RPS9B – Small ribosomal subunit protein uS4z in Arabidopsis thaliana

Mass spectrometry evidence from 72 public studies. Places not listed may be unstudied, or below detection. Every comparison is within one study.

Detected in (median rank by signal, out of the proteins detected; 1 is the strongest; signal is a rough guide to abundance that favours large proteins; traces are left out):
  embryo; #10 of 1900 (1 study)
  cultured cells; #32 of 3500 (3 studies, 25 to 150)
  mature pollen; #35 of 3700 (1 study)
  root; #72 of 5700 (6 studies, 5 to 220)
  cell suspension culture; #110 of 4800 (1 study)
  shoot; #110 of 4400 (5 studies, 37 to 220)
  rosette; #120 of 3100 (4 studies, 79 to 280)
  whole plant; #150 of 4600 (5 studies, 62 to 220)
  seed; #150 of 4600 (2 studies, 63 to 240)
  leaf trichomes; #92 of 940 (1 study)
  dry seed; #180 of 2800 (1 study)
  seedling; #250 of 3800 (18 studies, middle half 140 to 330)
  leaf epidermis; #440 of 3700 (1 study)
  leaf epidermis (Arabidopsis thaliana with Fusarium graminearum); #460 of 3600 (1 study)
  seedling (Arabidopsis thaliana with Actinacidiphila bryophytorum); #420 of 2400 (1 study)
  leaf; #460 of 2600 (14 studies, middle half 170 to 650)
  seedling (Arabidopsis thaliana with Actinacidiphila cocklensis); #450 of 2400 (1 study)

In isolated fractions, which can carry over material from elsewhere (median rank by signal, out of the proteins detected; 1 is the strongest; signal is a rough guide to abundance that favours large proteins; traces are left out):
  root, plasma membrane; #56 of 4800 (1 study)
  seed, polysomes; #61 of 5300 (1 study)
  cell suspension culture, soluble fraction; #74 of 6000 (1 study)
  seed, monosomes; #90 of 6300 (1 study)
  inflorescence, nuclei-enriched extract; #67 of 3200 (1 study)
  leaf, membranes; #97 of 2600 (1 study)
  cultured cells, clathrin-coated vesicles; #120 of 3400 (1 study)
  leaf, cell wall; #120 of 2300 (1 study)
  leaf, Golgi apparatus; #160 of 730 (1 study)
  pollen, mitochondria; #190 of 880 (1 study)
  hypocotyl, membranes; #260 of 910 (1 study)
  cotyledon, soluble fraction; #370 of 1800 (1 study)
  hypocotyl, cytosol; #810 of 2900 (1 study)

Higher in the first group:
  phosphate vs phosphate-starved [Arabidopsis thaliana suspension cell cultures]: 1.5-fold (n=4)
  combined high light and chilling stress (72 h) vs control conditions, in Col-0 [rosette leaves of Arabidopsis thaliana Col-0 plants]: 1.7-fold (n=3)
  26 h vs 6 h after imbibition [seeds of Arabidopsis thaliana Col-0]: 1.7-fold (n=3)
  48 h phosphate resupply vs continued phosphate starvation [shoots of Arabidopsis thaliana seedlings]: 1.8-fold (n=4)

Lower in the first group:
  Cvi-0 vs Col-0, imbibed seeds, monosomal fraction [seeds of Arabidopsis thaliana accession Cvi-0 vs seeds of Arabidopsis thaliana accession Col-0]: 4.9-fold (n=3)
  Cvi-0 vs Col-0, imbibed seeds, polysomal fraction [seeds of Arabidopsis thaliana accession Cvi-0 vs seeds of Arabidopsis thaliana accession Col-0]: 2.2-fold (n=3)
  150 mM NaCl for 2 days vs untreated, in Col-0 [seedlings of Arabidopsis thaliana Col-0]: 2.4-fold (n=3)

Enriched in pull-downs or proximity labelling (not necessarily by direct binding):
  UV crosslinked vs non-crosslinked oligo(dT) capture [oligo(dT) RNA interactome capture pull-downs from leaves of mature Arabidopsis thaliana Col-0 plants]: 18-fold (n=4)
  TPLATE-GFP pull-down vs Col-0 control [anti-GFP pull-downs from 4-day-old Arabidopsis thaliana seedlings]: 5.6-fold (n=3)
  3HA-FBW2 pull-down in ago1-27 mutant vs Col-0 control [anti-HA immunoprecipitates from Arabidopsis thaliana seedlings]: 2.8-fold (n=4)
  RPL18 pull-down vs Col-0 control [immunoprecipitates from total extracts of Arabidopsis thaliana seedlings]: quantified only in RPL18 IP (n=2)

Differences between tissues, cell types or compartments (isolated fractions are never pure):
  purified trichomes vs trichome-depleted leaf [Arabidopsis thaliana]: 3.8-fold higher (n=4)

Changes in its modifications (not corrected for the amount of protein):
  K122 ubiquitination (K-ε-GG) (Q9LXG1): dexamethasone (10 µM, 6 h, VND7 induction) vs mock, in VND7-VP16-GR line [10-day-old Arabidopsis thaliana seedlings]: 2-fold higher (n=4)